Title: Sus scrofa Prophenin-2 (NPG4)

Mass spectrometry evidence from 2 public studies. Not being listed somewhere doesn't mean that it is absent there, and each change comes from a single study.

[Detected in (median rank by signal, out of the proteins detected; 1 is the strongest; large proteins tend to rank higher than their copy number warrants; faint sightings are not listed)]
* airway leukocytes  no. 3 of 2400 (1 study)
* lung upper lobe  no. 30 of 2900 (1 study)
* lung lower lobe  no. 39 of 3200 (1 study)
* lung  no. 210 of 2400 (1 study)